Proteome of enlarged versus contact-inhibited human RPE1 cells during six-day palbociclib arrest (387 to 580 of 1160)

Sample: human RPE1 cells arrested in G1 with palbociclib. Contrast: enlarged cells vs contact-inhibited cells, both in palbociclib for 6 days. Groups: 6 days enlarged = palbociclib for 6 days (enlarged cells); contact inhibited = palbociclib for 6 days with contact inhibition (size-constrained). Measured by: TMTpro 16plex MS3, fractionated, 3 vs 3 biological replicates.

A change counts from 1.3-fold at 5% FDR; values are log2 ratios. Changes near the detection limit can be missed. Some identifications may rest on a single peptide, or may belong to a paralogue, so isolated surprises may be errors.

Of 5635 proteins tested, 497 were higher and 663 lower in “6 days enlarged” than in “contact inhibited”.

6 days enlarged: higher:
  Sphingosine-1-phosphate phosphatase 1 (SGPP1) [Q9BX95]; +0.6
  Dynamin-1 (DNM1) [Q05193]; +0.6
  Interferon-induced protein with tetratricopeptide repeats 3 (IFIT3) [O14879]; +0.6
  ORM1-like protein 2 (ORMDL2) [Q53FV1]; +0.6
  Adenosine kinase (ADK) [P55263]; +0.6
  Stathmin (STMN1) [P16949]; +0.6
  Heat shock 70 kDa protein 4L (HSPA4L) [O95757]; +0.6
  HAUS augmin-like complex subunit 7 (HAUS7) [Q99871]; +0.6
  Jupiter microtubule associated homolog 1 (JPT1) [Q9UK76]; +0.6
  Tyrosine-protein phosphatase non-receptor type 1 (PTPN1) [P18031]; +0.6
  Ras-related protein Rab-27A (RAB27A) [P51159]; +0.6
  Inorganic pyrophosphatase (PPA1) [Q15181]; +0.6
  1-phosphatidylinositol 4,5-bisphosphate phosphodiesterase beta-3 (PLCB3) [Q01970]; +0.6
  LIM domain only protein 7 (LMO7) [Q8WWI1]; +0.6
  Protein zwilch homolog (ZWILCH) [Q9H900]; +0.6
  Serine hydroxymethyltransferase, cytosolic (SHMT1) [P34896]; +0.6
  BH3-interacting domain death agonist (BID) [P55957]; +0.6
  GMP reductase 1 (GMPR) [P36959]; +0.6
  Delta(24)-sterol reductase (DHCR24) [Q15392]; +0.6
  Cytoplasmic dynein 1 heavy chain 1 (DYNC1H1) [Q14204]; +0.6
  Bifunctional phosphoribosylaminoimidazole carboxylase/phosphoribosylaminoimidazole succinocarboxamide synthetase (PAICS) [P22234]; +0.6
  Copine-3 (CPNE3) [O75131]; +0.6
  Myeloid differentiation primary response protein MyD88 (MYD88) [Q99836]; +0.6
  Protein NDRG3 (NDRG3) [Q9UGV2]; +0.6
  Mitochondrial peptide methionine sulfoxide reductase (MSRA) [Q9UJ68]; +0.6
  Deoxycytidine kinase (DCK) [P27707]; +0.6
  CTP synthase 1 (CTPS1) [P17812]; +0.6
  Thiosulfate sulfurtransferase (TST) [Q16762]; +0.6
  cGMP-specific 3',5'-cyclic phosphodiesterase (PDE5A) [O76074]; +0.6
  TBC1 domain family member 4 (TBC1D4) [O60343]; +0.6
  Calcium/calmodulin-dependent protein kinase type 1 (CAMK1) [Q14012]; +0.6
  ORM1-like protein 3 (ORMDL3) [Q8N138]; +0.6
  Protein GPR108 (GPR108) [Q9NPR9]; +0.6
  Ras-related protein Rab-11A (RAB11A) [P62491]; +0.6
  Ras-related protein Ral-B (RALB) [P11234]; +0.6
  G1/S-specific cyclin-D1 (CCND1) [P24385]; +0.6
  Dynein light chain Tctex-type 1 (DYNLT1) [P63172]; +0.6
  3'-5' exoribonuclease 1 (ERI1) [Q8IV48]; +0.6
  Nucleoside diphosphate kinase, mitochondrial (NME4) [O00746]; +0.6
  C-1-tetrahydrofolate synthase, cytoplasmic (MTHFD1) [P11586]; +0.6
  Lysosomal acid lipase/cholesteryl ester hydrolase (LIPA) [P38571]; +0.6
  Very-long-chain (3R)-3-hydroxyacyl-CoA dehydratase 3 (HACD3) [Q9P035]; +0.6
  Vezatin (VEZT) [Q9HBM0]; +0.6
  Glutamine--fructose-6-phosphate aminotransferase [isomerizing] 1 (GFPT1) [Q06210]; +0.6
  STE20/SPS1-related proline-alanine-rich protein kinase (STK39) [Q9UEW8]; +0.6
  Argininosuccinate lyase (ASL) [P04424]; +0.6
  Sterol-4-alpha-carboxylate 3-dehydrogenase, decarboxylating (NSDHL) [Q15738]; +0.6
  SRSF protein kinase 1 (SRPK1) [Q96SB4]; +0.6
  [F-actin]-monooxygenase MICAL2 (MICAL2) [O94851]; +0.6
  Acyl carrier protein, mitochondrial (NDUFAB1) [O14561]; +0.6
  Replication factor C subunit 2 (RFC2) [P35250]; +0.6
  Signal-induced proliferation-associated protein 1 (SIPA1) [Q96FS4]; +0.6
  N(G),N(G)-dimethylarginine dimethylaminohydrolase 1 (DDAH1) [O94760]; +0.6
  Antigen peptide transporter 2 (TAP2) [Q03519]; +0.6
  Replication factor C subunit 3 (RFC3) [P40938]; +0.6
  Coiled-coil domain-containing protein 25 (CCDC25) [Q86WR0]; +0.6
  Tyrosine--tRNA ligase, mitochondrial (YARS2) [Q9Y2Z4]; +0.6
  Sorbitol dehydrogenase (SORD) [Q00796]; +0.6
  Smoothelin (SMTN) [P53814]; +0.6
  5-hydroxymethyl-dUMP N-hydrolase (DNPH1) [O43598]; +0.6
  Diacylglycerol kinase beta (DGKB) [Q9Y6T7]; +0.6
  Paxillin (PXN) [P49023]; +0.6
  Cytoplasmic dynein 1 intermediate chain 2 (DYNC1I2) [Q13409]; +0.6
  Rab11 family-interacting protein 5 (RAB11FIP5) [Q9BXF6]; +0.6
  Tyrosine-protein phosphatase non-receptor type 14 (PTPN14) [Q15678]; +0.6
  Neurogenic locus notch homolog protein 2 (NOTCH2) [Q04721]; +0.6
  GTPase Era, mitochondrial (ERAL1) [O75616]; +0.6
  Rap1 GTPase-GDP dissociation stimulator 1 (RAP1GDS1) [P52306]; +0.6
  Isocitrate dehydrogenase [NADP], mitochondrial (IDH2) [P48735]; +0.6
  Dehydrogenase/reductase SDR family member 1 (DHRS1) [Q96LJ7]; +0.6
  Sterol O-acyltransferase 1 (SOAT1) [P35610]; +0.6
  BAG family molecular chaperone regulator 2 (BAG2) [O95816]; +0.6
  WD repeat and HMG-box DNA-binding protein 1 (WDHD1) [O75717]; +0.5
  M-phase inducer phosphatase 2 (CDC25B) [P30305]; +0.5
  DnaJ homolog subfamily C member 9 (DNAJC9) [Q8WXX5]; +0.5
  Proline-rich AKT1 substrate 1 (AKT1S1) [Q96B36]; +0.5
  Testis-expressed protein 264 (TEX264) [Q9Y6I9]; +0.5
  Deoxyribose-phosphate aldolase (DERA) [Q9Y315]; +0.5
  Ubiquitin carboxyl-terminal hydrolase isozyme L3 (UCHL3) [P15374]; +0.5
  Coiled-coil domain-containing protein 92 (CCDC92) [Q53HC0]; +0.5
  Tubulin beta-6 chain (TUBB6) [Q9BUF5]; +0.5
  Plastin-1 (PLS1) [Q14651]; +0.5
  Hsp90 co-chaperone Cdc37 (CDC37) [Q16543]; +0.5
  Kelch domain-containing protein 4 (KLHDC4) [Q8TBB5]; +0.5
  Ras-related protein Rab-9A (RAB9A) [P51151]; +0.5
  StAR-related lipid transfer protein 7, mitochondrial (STARD7) [Q9NQZ5]; +0.5
  1-phosphatidylinositol 4,5-bisphosphate phosphodiesterase beta-4 (PLCB4) [Q15147]; +0.5
  Uncharacterized protein CXorf38 (CXorf38) [Q8TB03]; +0.5
  Coiled-coil domain-containing protein 9B (CCDC9B) [Q6ZUT6]; +0.5
  Peroxisomal bifunctional enzyme (EHHADH) [Q08426]; +0.5
  Small ribosomal subunit protein bS16m (MRPS16) [Q9Y3D3]; +0.5
  Dolichol-phosphate mannosyltransferase subunit 3 (DPM3) [Q9P2X0]; +0.5
  Histone acetyltransferase type B catalytic subunit (HAT1) [O14929]; +0.5
  E3 ubiquitin-protein ligase TRIM22 (TRIM22) [Q8IYM9]; +0.5
  Fructose-2,6-bisphosphatase TIGAR (TIGAR) [Q9NQ88]; +0.5
  Microtubule-associated protein 1B (MAP1B) [P46821]; +0.5
  von Willebrand factor A domain-containing protein 3B (VWA3B) [Q502W6]; +0.5

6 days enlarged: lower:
  Peptidyl-prolyl cis-trans isomerase C (PPIC) [P45877]; -0.7
  YEATS domain-containing protein 4 (YEATS4) [O95619]; -0.7
  Cartilage-associated protein (CRTAP) [O75718]; -0.7
  Zinc finger MYND domain-containing protein 11 (ZMYND11) [Q15326]; -0.7
  Protein arginine N-methyltransferase 2 (PRMT2) [P55345]; -0.7
  Queuine tRNA-ribosyltransferase catalytic subunit 1 (QTRT1) [Q9BXR0]; -0.7
  Integrin alpha-V (ITGAV) [P06756]; -0.7
  Mortality factor 4-like protein 2 (MORF4L2) [Q15014]; -0.7
  Heterogeneous nuclear ribonucleoprotein D-like (HNRNPDL) [O14979]; -0.7
  Thrombospondin-1 (THBS1) [P07996]; -0.7
  Plasma alpha-L-fucosidase (FUCA2) [Q9BTY2]; -0.7
  Transforming growth factor beta-1-induced transcript 1 protein (TGFB1I1) [O43294]; -0.7
  Cytokine-like nuclear factor N-PAC (GLYR1) [Q49A26]; -0.7
  WD repeat-containing protein 81 (WDR81) [Q562E7]; -0.7
  Voltage-dependent calcium channel gamma-6 subunit (CACNG6) [Q9BXT2]; -0.7
  H/ACA ribonucleoprotein complex subunit 3 (NOP10) [Q9NPE3]; -0.7
  ADP-ribosylation factor-like protein 4C (ARL4C) [P56559]; -0.7
  Cyclin-dependent kinase 6 (CDK6) [Q00534]; -0.7
  Choline transporter-like protein 2 (SLC44A2) [Q8IWA5]; -0.7
  Atypical kinase COQ8B, mitochondrial (COQ8B) [Q96D53]; -0.7
  Guanine nucleotide-binding protein subunit beta-like protein 1 (GNB1L) [Q9BYB4]; -0.7
  Putative RNA-binding protein 15B (RBM15B) [Q8NDT2]; -0.7
  Leydig cell tumor 10 kDa protein homolog (C19orf53) [Q9UNZ5]; -0.7
  Pre-mRNA-splicing factor SYF2 (SYF2) [O95926]; -0.7
  Integrin beta-4 (ITGB4) [P16144]; -0.7
  Collagen alpha-1(VIII) chain (COL8A1) [P27658]; -0.7
  Tropomyosin alpha-1 chain (TPM1) [P09493]; -0.7
  High mobility group protein B1-like 1 (HMGB1P1) [B2RPK0]; -0.7
  Protein Hikeshi (HIKESHI) [Q53FT3]; -0.7
  Structural maintenance of chromosomes protein 3 (SMC3) [Q9UQE7]; -0.7
  SUN domain-containing protein 1 (SUN1) [O94901]; -0.7
  Threonylcarbamoyl-AMP synthase (YRDC) [Q86U90]; -0.7
  Cyclin-dependent kinase 2-associated protein 1 (CDK2AP1) [O14519]; -0.7
  Glutathione peroxidase 1 (GPX1) [P07203]; -0.7
  Nuclear ubiquitous casein and cyclin-dependent kinase substrate 1 (NUCKS1) [Q9H1E3]; -0.7
  Thymocyte nuclear protein 1 (THYN1) [Q9P016]; -0.7
  Glucocorticoid receptor (NR3C1) [P04150]; -0.7
  Epididymis-specific alpha-mannosidase (MAN2B2) [Q9Y2E5]; -0.7
  Caveolin-2 (CAV2) [P51636]; -0.7
  Lysosomal phospholipase A and acyltransferase (PLA2G15) [Q8NCC3]; -0.7
  GPN-loop GTPase 1 (GPN1) [Q9HCN4]; -0.7
  LIM and senescent cell antigen-like-containing domain protein 2 (LIMS2) [Q7Z4I7]; -0.7
  Coiled-coil domain-containing protein 12 (CCDC12) [Q8WUD4]; -0.7
  Protein disulfide-isomerase (P4HB) [P07237]; -0.7
  Procathepsin L (CTSL) [P07711]; -0.7
  E3 ubiquitin-protein ligase UBR2 (UBR2) [Q8IWV8]; -0.7
  Insulin receptor substrate 2 (IRS2) [Q9Y4H2]; -0.7
  Activin receptor type-1 (ACVR1) [Q04771]; -0.7
  N-acetylglucosamine-6-sulfatase (GNS) [P15586]; -0.7
  tRNA (guanine-N(7)-)-methyltransferase non-catalytic subunit WDR4 (WDR4) [P57081]; -0.7
  Guanylate-binding protein 2 (GBP2) [P32456]; -0.7
  Beta-hexosaminidase subunit beta (HEXB) [P07686]; -0.7
  Alpha-2-macroglobulin receptor-associated protein (LRPAP1) [P30533]; -0.7
  Palmitoyl-protein thioesterase 1 (PPT1) [P50897]; -0.7
  WAS/WASL-interacting protein family member 1 (WIPF1) [O43516]; -0.7
  Myeloid-derived growth factor (MYDGF) [Q969H8]; -0.7
  Thymidine kinase 2, mitochondrial (TK2) [O00142]; -0.7
  Nuclear receptor corepressor 1 (NCOR1) [O75376]; -0.7
  Delta(3,5)-Delta(2,4)-dienoyl-CoA isomerase, mitochondrial (ECH1) [Q13011]; -0.7
  Four and a half LIM domains protein 3 (FHL3) [Q13643]; -0.7
  Craniofacial development protein 1 (CFDP1) [Q9UEE9]; -0.7
  Leucine-rich repeat-containing protein 1 (LRRC1) [Q9BTT6]; -0.7
  Transcriptional adapter 3 (TADA3) [O75528]; -0.7
  Serine/threonine-protein phosphatase 4 regulatory subunit 2 (PPP4R2) [Q9NY27]; -0.7
  Ras-specific guanine nucleotide-releasing factor 2 (RASGRF2) [O14827]; -0.7
  Phospholipid hydroperoxide glutathione peroxidase GPX4 (GPX4) [P36969]; -0.7
  Splicing factor YJU2 (YJU2) [Q9BW85]; -0.7
  Thymosin beta-4 (TMSB4X) [P62328]; -0.7
  Peptidyl-prolyl cis-trans isomerase FKBP10 (FKBP10) [Q96AY3]; -0.7
  Prolyl 3-hydroxylase 1 (P3H1) [Q32P28]; -0.7
  GDH/6PGL endoplasmic bifunctional protein (H6PD) [O95479]; -0.7
  Small EDRK-rich factor 2 (SERF2) [P84101]; -0.7
  DNA repair nuclease/redox regulator APEX1 (APEX1) [P27695]; -0.7
  Bisphosphoglycerate mutase (BPGM) [P07738]; -0.7
  Protein polybromo-1 (PBRM1) [Q86U86]; -0.7
  Proline-rich protein PRCC (PRCC) [Q92733]; -0.7
  1-phosphatidylinositol 4,5-bisphosphate phosphodiesterase eta-1 (PLCH1) [Q4KWH8]; -0.6
  Nesprin-1 (SYNE1) [Q8NF91]; -0.6
  TSC22 domain family protein 1 (TSC22D1) [Q15714]; -0.6
  Heterochromatin protein 1-binding protein 3 (HP1BP3) [Q5SSJ5]; -0.6
  Nucleobindin-2 (NUCB2) [P80303]; -0.6
  Selenocysteine-specific elongation factor (EEFSEC) [P57772]; -0.6
  High mobility group nucleosome-binding domain-containing protein 3 (HMGN3) [Q15651]; -0.6
  IQCJ-SCHIP1 readthrough transcript protein (IQCJ-SCHIP1) [B3KU38]; -0.6
  High mobility group protein B2 (HMGB2) [P26583]; -0.6
  Integrin alpha-6 (ITGA6) [P23229]; -0.6
  Nucleobindin-1 (NUCB1) [Q02818]; -0.6
  Ferritin heavy chain (FTH1) [P02794]; -0.6
  m7GpppN-mRNA hydrolase (DCP2) [Q8IU60]; -0.6
  E3 ubiquitin-protein ligase RING2 (RNF2) [Q99496]; -0.6
  Tumor necrosis factor receptor superfamily member 12A (TNFRSF12A) [Q9NP84]; -0.6
  Protein disulfide-isomerase A6 (PDIA6) [Q15084]; -0.6
  Transmembrane protein 43 (TMEM43) [Q9BTV4]; -0.6
  Branched-chain-amino-acid aminotransferase, cytosolic (BCAT1) [P54687]; -0.6
  Golgi apparatus protein 1 (GLG1) [Q92896]; -0.6
  DNA-3-methyladenine glycosylase (MPG) [P29372]; -0.6
  Transmembrane emp24 domain-containing protein 2 (TMED2) [Q15363]; -0.6